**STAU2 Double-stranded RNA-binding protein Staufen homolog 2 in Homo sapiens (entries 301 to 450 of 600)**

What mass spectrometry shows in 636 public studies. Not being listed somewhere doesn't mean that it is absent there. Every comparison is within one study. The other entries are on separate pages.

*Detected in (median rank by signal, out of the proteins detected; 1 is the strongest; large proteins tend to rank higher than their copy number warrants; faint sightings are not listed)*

- SK-N-SH cells (Homo sapiens with Severe acute respiratory syndrome coronavirus 2); no. 2800 of 4600 (1 study)
- A549 cells (Homo sapiens with Influenza B virus); no. 3000 of 5300 (1 study)
- 143B cells; no. 2800 of 4500 (1 study)
- fibroblasts; no. 3500 of 7000 (4 studies, 1500 to 4800)
- cardiac endothelial cells; no. 3800 of 8400 (1 study)
- white matter; no. 3500 of 6900 (1 study)
- T-REx-293 cells; no. 3500 of 7100 (2 studies, 2600 to 4400)
- endothelial colony forming cells; no. 3800 of 8300 (1 study)
- differentiated neural progenitor cells; no. 3200 of 5900 (1 study)
- leukemic stem/progenitor cells; no. 3700 of 7800 (1 study)
- A1847 cells; no. 2800 of 4400 (1 study)
- HFFF-TERT fibroblasts (Homo sapiens with human cytomegalovirus); no. 3200 of 5800 (1 study)
- Huh7 cells (Homo sapiens with Severe acute respiratory syndrome coronavirus 2); no. 3200 of 5900 (2 studies, 2400 to 4100)
- SK-MEL-2 cells; no. 3800 of 8000 (1 study)
- BT-20 cells; no. 3800 of 8100 (1 study)
- A375 cells; no. 3400 of 6500 (8 studies, middle half 2200 to 4000)
- aortic smooth muscle cells; no. 3100 of 5300 (1 study)
- THP-1 macrophages; no. 3200 of 5500 (3 studies, 2700 to 4100)
- astrocytes (Homo sapiens with Human immunodeficiency virus 1 with Severe acute respiratory syndrome coronavirus 2); no. 3200 of 5600 (1 study)
- bronchial epithelial cells (Homo sapiens with Severe acute respiratory syndrome-related coronavirus); no. 3100 of 5400 (1 study)
- HFF-1 cells; no. 3600 of 7200 (2 studies, 3500 to 3700)
- PLB-985 cells; no. 3300 of 5900 (1 study)
- OVSAHO cells; no. 3000 of 5000 (1 study)
- PSN1 cells; no. 4100 of 8900 (1 study)
- SK-N-BE(2)-C cells; no. 3000 of 4700 (1 study)
- iPSC-derived astrocytes; no. 3600 of 6800 (4 studies, 3200 to 4100)
- HUVEC; no. 3700 of 7500 (4 studies, 2700 to 3800)
- gastric cancer cell lines; no. 3700 of 7500 (1 study)
- A549-ACE2 cells; no. 3300 of 5700 (3 studies, 3300 to 4100)
- SW1990 cells; no. 3600 of 7000 (1 study)
- CaOV3 cells; no. 3100 of 5000 (1 study)
- breast; no. 3300 of 5900 (1 study)
- CD34+ hematopoietic stem/progenitor cells; no. 3600 of 7000 (1 study)
- OVCAR-3 cells; no. 4100 of 8700 (2 studies, 3500 to 4600)
- anterior lens capsule; no. 3200 of 5500 (1 study)
- synovial membrane; no. 3700 of 7000 (1 study)
- PEO1 cells; no. 3500 of 6300 (1 study)
- astrocytes (Homo sapiens with Severe acute respiratory syndrome coronavirus 2); no. 3300 of 5600 (1 study)
- bronchial epithelial cells; no. 3300 of 5500 (1 study)
- U-87 MG cells; no. 3900 of 7900 (2 studies, 3200 to 4600)
- mobilized peripheral blood CD34+ cells; no. 4000 of 8300 (1 study)
- myotubes; no. 3100 of 4800 (1 study)
- endothelial cells; no. 2900 of 4300 (1 study)
- kidney tubules; no. 3200 of 5000 (1 study)
- NCI-H292 cells; no. 3500 of 6000 (1 study)
- retinal pigment epithelium; no. 3800 of 7100 (1 study)
- VL-17A cells; no. 3600 of 6100 (1 study)
- GP2d cells; no. 3600 of 6200 (1 study)
- colon cancer cells; no. 3600 of 6100 (1 study)
- A549-ACE2 cells (Homo sapiens with Severe acute respiratory syndrome coronavirus 2); no. 3400 of 5400 (2 studies, 3300 to 3500)
- HEK293 cells; no. 3900 of 7200 (23 studies, middle half 3300 to 4200)
- kidney; no. 3700 of 6400 (1 study)
- ovarian tumor; no. 3900 of 7300 (3 studies, 3300 to 5800)
- microglia; no. 3900 of 7200 (1 study)
- fibroblasts (Homo sapiens with Human betaherpesvirus 5); no. 3800 of 6900 (1 study)
- LX-2 cells; no. 4000 of 7300 (2 studies, 3800 to 4100)
- iPSC-derived astrocytes (Homo sapiens with JC polyomavirus); no. 4000 of 7600 (1 study)
- MEG-01 cells; no. 4000 of 7300 (2 studies, 3600 to 4400)
- DKFZ-BT66 cells; no. 3600 of 5700 (1 study)
- 293T cells; no. 4100 of 7600 (1 study)
- hippocampus; no. 3300 of 4800 (1 study)
- GAMG cells; no. 4000 of 7400 (1 study)
- KM12L4a cells; no. 3600 of 5600 (1 study)
- HPNE cells; no. 3300 of 4900 (1 study)
- 293T cells (Homo sapiens with Severe acute respiratory syndrome coronavirus 2); no. 4200 of 7600 (1 study)
- MD55A3 cells; no. 4200 of 7700 (1 study)
- Caco-2 cells (Homo sapiens with Severe acute respiratory syndrome coronavirus 2); no. 3800 of 6300 (2 studies, 3300 to 4400)
- 2-cell embryo; no. 3800 of 6100 (1 study)
- THP-1 macrophages (Homo sapiens with Vaccinia virus); no. 4100 of 7200 (1 study)
- interventricular septum; no. 3600 of 5400 (1 study)
- iPSC-derived midbrain dopaminergic neurons; no. 4000 of 6800 (2 studies, 3900 to 4100)
- LNCaP cells; no. 3900 of 6300 (5 studies, 1300 to 4400)
- A375R cells; no. 3700 of 5600 (1 study)
- soleus muscle; no. 3700 of 5800 (1 study)
- Caco-2 cells; no. 4100 of 7100 (2 studies, 4100 to 4200)
- iPSC-derived endothelial cells; no. 4000 of 6700 (1 study)
- H4 cells; no. 3500 of 5100 (1 study)
- AMO-1 cells; no. 3600 of 5300 (1 study)
- A549-ACE2 cells (Homo sapiens with Severe acute respiratory syndrome-related coronavirus); no. 3800 of 5700 (1 study)
- UM-UC-3 cells; no. 3600 of 5200 (1 study)
- DAOY cells; no. 4200 of 7000 (1 study)
- left atrium; no. 3700 of 5300 (1 study)
- AsPC-1 cells; no. 4100 of 6700 (1 study)
- NCI-H1975 cells; no. 4500 of 7900 (1 study)
- pancreatic neuroendocrine neoplasm; no. 4200 of 7000 (1 study)
- Merkel cell carcinoma xenograft tumor (Homo sapiens with Mus musculus); no. 5200 of 11000 (1 study)
- induced hepatocytes; no. 3900 of 5900 (1 study)
- HUVEC-CS cells; no. 3900 of 5900 (1 study)
- skin organoid epidermis; no. 4300 of 7100 (1 study)
- left ventricle; no. 4000 of 6200 (3 studies, 3200 to 4000)
- liver; no. 4300 of 7000 (2 studies, 4200 to 4400)
- melanoma cells; no. 4400 of 7400 (1 study)
- Calu-3 cells; no. 4400 of 7400 (2 studies, 4300 to 4500)
- peripheral blood AML blasts; no. 3800 of 5500 (1 study)
- Calu-3 cells (Homo sapiens with Severe acute respiratory syndrome coronavirus 2); no. 4400 of 7400 (3 studies, 4000 to 4500)
- DKFZ-BT40 cells; no. 3900 of 5600 (1 study)
- hepatic stellate cells; no. 4100 of 6400 (1 study)
- placenta barrier model; no. 4300 of 7000 (1 study)
- colorectal tumor; no. 4700 of 8000 (2 studies, 3600 to 5700)
- DU145 cells; no. 4100 of 6000 (1 study)
- kidney tubulointerstitium; no. 4300 of 6800 (1 study)
- iPSC-derived myoblasts; no. 4000 of 5700 (1 study)
- lung tumor; no. 4400 of 6800 (2 studies, 4200 to 4500)
- liver sinusoidal endothelial cells; no. 4400 of 6800 (1 study)
- HMy2.C1R cells; no. 4700 of 7700 (1 study)
- dermal fibroblasts; no. 4600 of 7200 (2 studies, 4000 to 5100)
- pancreatic tumor; no. 4900 of 8200 (2 studies, 4800 to 5000)
- patient-derived tumoroids; no. 4400 of 6600 (1 study)
- N/TERT-1 keratinocytes; no. 4500 of 6900 (1 study)
- articular chondrocytes; no. 4600 of 7200 (1 study)
- valve interstitial cells; no. 4900 of 7600 (1 study)
- iPSC-derived retinal pigment epithelium; no. 4900 of 7600 (1 study)
- liver metastasis; no. 4700 of 7000 (1 study)
- colon organoids; no. 5000 of 7500 (1 study)
- IMR-90 cells; no. 5000 of 7500 (1 study)

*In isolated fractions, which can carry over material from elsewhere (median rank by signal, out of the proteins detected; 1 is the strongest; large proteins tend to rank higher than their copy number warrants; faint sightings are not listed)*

- HEK293 cells, polysome fractions 11-20; no. 280 of 2300 (1 study)
- H1299 cells, nuclear inclusions; no. 370 of 3300 (1 study)
- HEK293F cells, sucrose cushion pellet; no. 360 of 2000 (1 study)
- HEK293T cells, microsomes; no. 760 of 6400 (1 study)
- HEK293 cells, polysome fractions 9-10; no. 520 of 2900 (1 study)
- PC-3 cells, membranes; no. 730 of 4600 (1 study)
- RPE1 cells, chromatin; no. 860 of 4600 (1 study)
- fibroblasts, organelles (Homo sapiens with Murine respirovirus); no. 1200 of 6700 (1 study)
- fibroblasts, organelles; no. 1200 of 6700 (1 study)
- Huh7 cells, cytoplasm; no. 1300 of 5700 (1 study)
- rhabdomyosarcoma cells, membranes; no. 1200 of 4500 (1 study)
- angular gyrus, sarkosyl-insoluble fraction; no. 1800 of 7500 (1 study)

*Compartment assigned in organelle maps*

- nucleus; U2OS cells, NCI-H1568 cells, NCI-H1975 cells, NCI-H2009 cells, NCI-H727 cells
- high-density nucleosol, including ribosome; HCC827 cells, MCF7 cells, NCI-H322 cells, U251 cells
- ribosome; U2OS cells, SGBS adipocytes, iNeurons

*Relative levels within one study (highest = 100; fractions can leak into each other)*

- HCC1599 cells 100, BT-549 cells 76, HCC1937 cells 75, HCC2157 cells 73, down to MDA-MB-231 cells 52
- embryoid bodies 100, induced pluripotent stem cells 74, foreskin fibroblasts 50
- KG-1 cells 100, KG-1a cells 82, MM1 cells 61, RS4;11 cells 60, down to PLB-985 cells 20
- SH-4 cells 100, SK-MEL-1 cells 96, SK-MEL-3 cells 67, A375 cells 61, down to RPMI-7951 cells 49
- SUP-B15 cells 100, COG-LL-317 cells 92, MOLT-17 cells 91, CCRF-HSB-2 cells 91, down to COG-LL-394h cells 27
- TT cells 100, KYSE-270 cells 51, SU.86.86 cells 39, COR-L24 cells 36
- Jurkat cells 100, SK-N-AS cells 53, HEK293T cells 52, CAL-33 cells 41
- U2OS cells 100, HEK293T cells 68, RPE1 cells 67, HCT116 cells 42
- PH5CH hepatocytes 100, Huh7 cells 83, Hep3B cells 76, HuH-6 cells 70, down to SNU-387 cells 33
- Jurkat cells 100, LPS141 cells 61, NCI-H2030 cells 60, K562 cells 51, down to NCI-H1975 cells 16
- HPAC cells 100, PANC-1 cells 53, MIA PaCa-2 cells 42, Panc 10.05 cells 36, down to AsPC-1 cells 18
- PH5CM-LTb1 cells 100, PH5CH-LTm cells 98, PH5CH cells 84, Huh7 cells 70, down to SNU-387 cells 27
- SK-OV-3 cells 100, JHOC-5 cells 92, KURAMOCHI cells 76, A2780 cells 64, down to CaOV3 cells 48
- fractions of HEK293T cells: microsomes 100, REEP5-positive ER membrane vesicles 55, whole 35
- fractions of HEK293T cells: microsomes 100, whole 38, SEC61b-positive ER membrane vesicles 33

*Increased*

- human 22Rv1 prostate cancer cells vs human RWPE-1 benign prostate epithelial cells; 22Rv1 prostate cancer cells vs benign RWPE-1 cells, both in MEM: 2-fold (n=3)
- human A1847 ovarian cancer cells; thalidomide-degrader-resistant vs parental: 1.6-fold (n=4)
- human A549 lung carcinoma cells; PRDX6 knockdown vs control siRNA: 1.6-fold (n=3)
- adrenal gland tissue from children; adrenocortical tumour vs normal adrenal tissue: 1.5-fold (n=32)
- primary B cells isolated from human peripheral blood and cultured; EBV infection (4 days) vs uninfected: 2.5-fold (n=3)